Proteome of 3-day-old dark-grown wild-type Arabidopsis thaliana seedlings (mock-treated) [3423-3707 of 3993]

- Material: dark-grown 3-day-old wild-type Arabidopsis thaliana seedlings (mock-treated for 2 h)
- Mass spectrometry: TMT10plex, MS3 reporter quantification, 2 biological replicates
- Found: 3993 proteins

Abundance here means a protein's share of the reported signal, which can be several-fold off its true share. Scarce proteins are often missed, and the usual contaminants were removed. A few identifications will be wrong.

id	protein name	share (ppm)
At2g34357	ARM repeat superfamily protein	27
rpoA	DNA-directed RNA polymerase subunit alpha	27
CSLD3	Cellulose synthase-like protein D3	27
GASA7	Gibberellin-regulated protein 7	27
AT1G30070	SGS domain-containing protein	27
At2g43610	Endochitinase At2g43610	27
RGP3	UDP-arabinopyranose mutase 3	27
SFR2	Galactolipid galactosyltransferase SFR2, chloroplastic	27
AT5G53620	unknown protein	27
At2g26780	ARM repeat superfamily protein	27
PPRD2	Polyprenal reductase 2	27
TON1A	Protein TONNEAU 1a	27
PAP9	Probable plastid-lipid-associated protein 9, chloroplastic	27
At5g65520	Tetratricopeptide repeat (TPR)-like superfamily protein	27
VAC14	Protein VAC14 homolog	27
AT3G04260.1	plastid transcriptionally active 3	27
At1g10490	RNA cytidine acetyltransferase 1	27
MFP1	MAR-binding filament-like protein 1	27
NERD	Zinc finger CCCH domain-containing protein 19	27
At5g40190	RNA ligase/cyclic nucleotide phosphodiesterase family protein	27
At3g07010	Probable pectate lyase 8	27
LCAT4	Lecithin-cholesterol acyltransferase-like 4	26
FLA17	Fasciclin-like arabinogalactan protein 17	26
PSA3	Photosystem I assembly factor PSA3, chloroplastic	26
GN	ARF guanine-nucleotide exchange factor GNOM	26
AT4G15640	unknown protein	26
At3g52640/At3g52650	Nicastrin	26
At3g08960	ARM repeat superfamily protein	26
MAP70.2	Microtubule-associated protein 70-2	26
At2g40730	Protein kinase family protein with ARM repeat domain	26
ADPG2	Polygalacturonase ADPG2	26
HY5	Transcription factor HY5	26
At1g21580	Uncharacterized protein At1g21580	26
STKL1	Transcription factor STKL1	26
BT1	Adenine nucleotide transporter BT1, chloroplastic/mitochondrial	26
AT3G54200.1	Late embryogenesis abundant (LEA) hydroxyproline-rich glycoprotein family	26
AT2G32170	S-adenosyl-L-methionine-dependent methyltransferases superfamily protein	26
FATB	Palmitoyl-acyl carrier protein thioesterase, chloroplastic	26
ARD4	Acireductone dioxygenase 4	26
TYRAAT2	Arogenate dehydrogenase 2, chloroplastic	26
At2g34020	Calcium-binding EF-hand family protein	26
MPK8	Mitogen-activated protein kinase 8	26
CTL1	Chitinase-like protein 1	26
AT3G18240	Ribosomal protein S24/S35, mitochondrial	26
At2g46780	RNA-binding (RRM/RBD/RNP motifs) family protein	26
At3g17020	Adenine nucleotide alpha hydrolases-like superfamily protein	26
At1g30630	Coatomer subunit epsilon-1	26
SPPL3	Signal peptide peptidase-like 3	26
PFK6	ATP-dependent 6-phosphofructokinase 6	26
RBR1	Retinoblastoma-related protein 1	26
GNA1	Glucosamine 6-phosphate N-acetyltransferase	26
At3g18230	Octicosapeptide/Phox/Bem1p family protein	25
At5g45160	Protein ROOT HAIR DEFECTIVE 3 homolog 2	25
ABCG32	ABC transporter G family member 32	25
At1g76760	Thioredoxin Y1, chloroplastic	25
CSLA2	Glucomannan 4-beta-mannosyltransferase 2	25
AT3G24200.1	FAD/NAD(P)-binding oxidoreductase family protein	25
AT3G62010	unknown protein	25
At3g26410	methyltransferases	25
At1g22800	Putative methyltransferase At1g22800, mitochondrial	25
GH3.15	Indole-3-acetic acid-amido synthetase GH3.15	25
ISS1	Aromatic aminotransferase ISS1	25
At3g53390	Transducin/WD40 repeat-like superfamily protein	25
At3g12590	unknown protein	25
NDB1	External alternative NAD(P)H-ubiquinone oxidoreductase B1, mitochondrial	25
AGAL2	Alpha-galactosidase 2	25
AAP19-1/AAP19-2	AP-1 complex subunit sigma-1	25
XTH24	Xyloglucan endotransglucosylase/hydrolase protein 24	25
SCPL48	Serine carboxypeptidase-like 48	25
At5g22840	Protein kinase superfamily protein	25
At2g27900	AT2G27900 protein	25
At5g58510	unknown protein	25
At3g19508	LYR motif-containing protein At3g19508	25
At4g17260	Lactate/malate dehydrogenase family protein	25
MTX1	Mitochondrial outer membrane import complex protein METAXIN	25
At1g19600	pfkB-like carbohydrate kinase family protein	25
SYNO	Asparagine--tRNA ligase, chloroplastic/mitochondrial	25
At5g49945	Uncharacterized protein At5g49945	25
At3g21360	Clavaminate synthase-like protein At3g21360	24
AT1G01080	RNA-binding (RRM/RBD/RNP motifs) family protein	24
PWP2	Periodic tryptophan protein 2	24
At2g44050	6,7-dimethyl-8-ribityllumazine synthase, chloroplastic	24
MLP43	MLP-like protein 43	24
RD21C	Probable cysteine protease RD21C	24
At5g10780	ER membrane protein complex subunit 4	24
At1g73200	Putative integral membrane protein conserved region (DUF2404)	24
RPL34C	Large ribosomal subunit protein eL34x	24
AT5G15610	Proteasome component (PCI) domain protein	24
UBC10/UBC9/UBC8	Ubiquitin-conjugating enzyme E2 10	24
MLO15	MLO-like protein 15	24
DXO1	NAD-capped RNA hydrolase DXO1	24
APUM5	Pumilio homolog 5	24
UPF2	Regulator of nonsense transcripts UPF2	24
DHNAT1	1,4-dihydroxy-2-naphthoyl-CoA thioesterase 1	24
GDPDL4	Glycerophosphodiester phosphodiesterase GDPDL4	24
At2g30670	Tropinone reductase homolog At2g30670	24
CCR4-1	Carbon catabolite repressor protein 4 homolog 1	24
At2g15010	Probable thionin-2.3	24
KIN14N/KIN14C	Kinesin-like protein KIN-14N	24
AT3G48060	BAH domain	24
At5g59960	unknown protein	24
ACA10	Calcium-transporting ATPase 10, plasma membrane-type	24
BZIP18	bZIP transcription factor 18	24
HGO	Homogentisate 1,2-dioxygenase	24
At3g58470	nucleic acid binding	24
AT5G65760.1	Serine carboxypeptidase S28 family protein	24
CALS1/CALS2	Callose synthase 1	24
GLX2-4	Probable hydroxyacylglutathione hydrolase 2, chloroplastic	24
AT1G17210.1	IAP-like protein 1	24
At1g43690	ubiquitin interaction motif-containing protein	24
AT5G38600.1	Proline-rich spliceosome-associated (PSP) family protein / zinc knuckle (CCHC-type) family protein	24
UREG	Urease accessory protein G	24
AT5G46900	Bifunctional inhibitor/lipid-transfer protein/seed storage 2S albumin superfamily protein	24
TATB	Sec-independent protein translocase protein TATB, chloroplastic	24
AT3G63160.1	FUNCTIONS IN: molecular_function unknown	24
ATG101	Autophagy-related protein 101	24
AT4G24370.1	unknown protein	24
UGT71C1	Flavonol 3-O-glucosyltransferase UGT71C1	23
CAR10	Protein C2-DOMAIN ABA-RELATED 10	23
RPT2B	26S proteasome regulatory subunit 4 homolog B	23
AT2G01260	Protein of unknown function (DUF789)	23
PXG3	Probable peroxygenase 3	23
At5g19860	Protein of unknown function, DUF538	23
At2g23940	Protein of unknown function (DUF788)	23
SMP1/SMP2	Pre-mRNA-splicing factor SLU7-A	23
At5g61450	P-loop containing nucleoside triphosphate hydrolases superfamily protein	23
WDL3	Protein WVD2-like 3	23
AT2G40800	unknown protein	23
ROPGAP7	Rho GTPase-activating protein 7	23
At4g31130	Protein of unknown function (DUF1218)	23
DTX19/DTX18	Protein DETOXIFICATION 19	23
At2g01190	Octicosapeptide/Phox/Bem1p family protein	23
VPS35B	Vacuolar protein sorting-associated protein 35B	23
At2g46900	AT2G46900 protein	23
MCM7	DNA replication licensing factor MCM7	23
AT4G25070	unknown protein	23
ABI1/ABI2	Protein phosphatase 2C 56	23
AT5G59613.2	unknown protein	23
AMY3	Alpha-amylase 3, chloroplastic	23
ASIL1	Trihelix transcription factor ASIL1	23
AGT3	Alanine--glyoxylate aminotransferase 2 homolog 2, mitochondrial	23
MLP423	MLP-like protein 423	23
BGLU22	Beta-glucosidase 22	23
RAR1	Cysteine and histidine-rich domain-containing protein RAR1	23
MEB1	Membrane protein of ER body 1	23
TOL2	TOM1-like protein 2	22
HS1	Stress-response A/B barrel domain-containing protein HS1	22
RPL21	Large ribosomal subunit protein bL21c	22
At3g50370	unknown protein	22
AT5G42000.2	ORMDL family protein	22
AHASS1	Acetolactate synthase small subunit 1, chloroplastic	22
TOL5	TOM1-like protein 5	22
At1g48090	calcium-dependent lipid-binding family protein	22
NRPB3/NRPD3B	DNA-directed RNA polymerases II, IV and V subunit 3	22
AT1G78650.1	DNA-directed DNA polymerases	22
At3g53180	glutamate-ammonia ligases	22
At4g26130	unknown protein	22
At5g17580	BTB/POZ domain-containing protein At5g17580	22
PHS1	Alpha-glucan phosphorylase 1	22
At3g13150	Pentatricopeptide repeat-containing protein At3g13150	22
AT1G80620.1	S15/NS1, RNA-binding protein	22
CLPT1	ATP-dependent Clp protease ATP-binding subunit CLPT1, chloroplastic	22
SPR1	Protein SPIRAL1	22
PDIL5-1	Protein disulfide-isomerase 5-1	22
AT2G45510.1	cytochrome P450, family 704, subfamily A, polypeptide 2	22
GDPD5	Glycerophosphodiester phosphodiesterase GDPD5	22
XRCC1	DNA-repair protein XRCC1	22
RABA5E	Ras-related protein RABA5e	22
ICR2	Interactor of constitutive active ROPs 2, chloroplastic	22
LCMT1	Leucine carboxyl methyltransferase 1 homolog	21
AT4G14000.1	Putative methyltransferase family protein	21
RH30	DEAD-box ATP-dependent RNA helicase 30	21
COI1	Coronatine-insensitive protein 1	21
EIN2	Ethylene-insensitive protein 2	21
BLI	Protein BLISTER	21
At3g53970	Probable proteasome inhibitor	21
PFD5	Prefoldin subunit 5	21
IREH1	Probable serine/threonine protein kinase IREH1	21
At2g30710	Ypt/Rab-GAP domain of gyp1p superfamily protein	21
IMPA9	Importin subunit alpha-9	21
SAB	Protein SABRE	21
KIN13A	Kinesin-like protein KIN-13A	21
CM2	Chorismate mutase 2	21
KTI5	Kunitz trypsin inhibitor 5	21
C50	Chaperone protein dnaJ 50	21
VHA-c''2/VHA-c''1	V-type proton ATPase subunit c''2	21
At4g35560	Transducin/WD40 repeat-like superfamily protein	21
PKP3	Plastidial pyruvate kinase 3, chloroplastic	21
At5g62930	GDSL esterase/lipase At5g62930	21
DWA2	WD repeat-containing protein DWA2	21
At5g04520	Protein of unknown function DUF455	21
CURT1B	Protein CURVATURE THYLAKOID 1B, chloroplastic	21
VAD1	Protein VASCULAR ASSOCIATED DEATH 1, chloroplastic	21
IF3-2	Translation initiation factor IF3-2, chloroplastic	21
At5g46580	Pentatricopeptide repeat-containing protein At5g46580, chloroplastic	21
CLC-A/CLC-B	Chloride channel protein CLC-a	21
OFUT36	O-fucosyltransferase 36	21
At5g19110	Eukaryotic aspartyl protease family protein	21
ZHD5	Zinc-finger homeodomain protein 5	21
CID6	Polyadenylate-binding protein-interacting protein 6	21
AT5G19290.1	alpha/beta-Hydrolases superfamily protein	21
AT4G30060	Core-2/I-branching beta-1,6-N-acetylglucosaminyltransferase family protein	21
PHR1	Protein PHOSPHATE STARVATION RESPONSE 1	21
CDKF-1	Cyclin-dependent kinase F-1	21
AT2G37970.1	SOUL heme-binding family protein	21
At3g06035	Uncharacterized GPI-anchored protein At3g06035	21
At1g26750	unknown protein	21
PPD6	PsbP domain-containing protein 6, chloroplastic	20
At2g43240	CMP-sialic acid transporter 2	20
RH5	DEAD-box ATP-dependent RNA helicase 5	20
GSO2/RLP33	LRR receptor-like serine/threonine-protein kinase GSO2	20
TPS6	Alpha,alpha-trehalose-phosphate synthase [UDP-forming] 6	20
At3g51730	saposin B domain-containing protein	20
At2g21530	SMAD/FHA domain-containing protein	20
At1g58270	TRAF-like family protein	20
CAT8	Cationic amino acid transporter 8, vacuolar	20
AT1G50120.1	FUNCTIONS IN: molecular_function unknown	20
UBP3/UBP4	Ubiquitin carboxyl-terminal hydrolase 3	20
At3g22980	Ribosomal protein S5/Elongation factor G/III/V family protein	20
ABCI8/ABCI9	Iron-sulfur cluster assembly SufBD family protein ABCI8, chloroplastic	20
IDN2	Protein INVOLVED IN DE NOVO 2	20
NUP214	Nuclear pore complex protein NUP214	20
AGM1	Arabinogalactan O-methyltransferase 1	20
TUBA1	Tubulin alpha-1 chain	20
At2g26110	Protein of unknown function (DUF761)	20
AGD14	Probable ADP-ribosylation factor GTPase-activating protein AGD14	20
MRL1	Pentatricopeptide repeat-containing protein MRL1, chloroplastic	20
RANBP1C	Ran-binding protein 1 homolog c	20
AIP2	E3 ubiquitin-protein ligase AIP2	20
At5g04060	Probable methyltransferase PMT7	20
INVB	Probable alkaline/neutral invertase B	20
AT4G22010.1	SKU5 similar 4	20
CARK1	Receptor-like cytoplasmic kinase 1	20
SYD	Chromatin structure-remodeling complex protein SYD	20
MCCB	Methylcrotonoyl-CoA carboxylase beta chain, mitochondrial	20
TOM2A	Tobamovirus multiplication protein 2A	20
PUX3/PUX4	Plant UBX domain-containing protein 3	19
AT3G23530	Cyclopropane-fatty-acyl-phospholipid synthase	19
STY46	Serine/threonine-protein kinase STY46	19
RHF2A	E3 ubiquitin-protein ligase RHF2A	19
NAT3	Nucleobase-ascorbate transporter 3	19
RIBF2/RIBF1	FAD synthetase 2, chloroplastic	19
At5g13850	Nascent polypeptide-associated complex subunit alpha-like protein 3	19
AT4G04320	malonyl-CoA decarboxylase family protein	19
At5g58100	unknown protein	19
At4g08350	Putative transcription elongation factor SPT5 homolog 1	19
At5g67220	FMN-linked oxidoreductases superfamily protein	19
VPS45	Vacuolar protein sorting-associated protein 45 homolog	19
AT1G25420	Regulator of Vps4 activity in the MVB pathway protein	19
At4g15545	Uncharacterized protein At4g15545	19
HOP3	Hsp70-Hsp90 organizing protein 3	19
At5g18400	Anamorsin homolog	19
ABCB20	ABC transporter B family member 20	19
GCS1	Mannosyl-oligosaccharide glucosidase GCS1	19
PAT07	Probable protein S-acyltransferase 7	19
At1g80930	MIF4G domain-containing protein / MA3 domain-containing protein	19
AHL22	AT-hook motif nuclear-localized protein 22	19
AT4G30330	Small nuclear ribonucleoprotein family protein	19
IWS1	Protein IWS1 homolog 1	19
At5g39020	Probable receptor-like protein kinase At5g39020	18
MYOB1	Myosin-binding protein 1	18
CID3	Polyadenylate-binding protein-interacting protein 3	18
AT3G14172	FUNCTIONS IN: molecular_function unknown	18
ARF3	ADP-ribosylation factor 3	18
PLAT1	PLAT domain-containing protein 1	18
At4g15420	Ubiquitin fusion degradation UFD1 family protein	18
PBC1/PBC2	Proteasome subunit beta type-3-A	18
At5g56100	glycine-rich protein / oleosin	18
PME2	Pectinesterase 2	18
At5g23390	Plant protein of unknown function (DUF639)	18
UPF3	Regulator of nonsense transcripts UPF3	18
AT2G26740.1	soluble epoxide hydrolase	18
DDL	FHA domain-containing protein DDL	18
AT3G02900	unknown protein	18
AT3G52230.1	unknown protein	18
CSN2	COP9 signalosome complex subunit 2	18
ABCB1	ABC transporter B family member 1	18
IGMT5	Indole glucosinolate O-methyltransferase 5	18
XEG113	Arabinosyltransferase XEG113	18
At1g20370	Pseudouridine synthase family protein	18
CK1	Probable choline kinase 1	18
SUC1	Sucrose transport protein SUC1	18
AT4G37190	LOCATED IN: cytosol, plasma membrane	18
NPC6	Non-specific phospholipase C6	18
At2g39420	alpha/beta-Hydrolases superfamily protein	18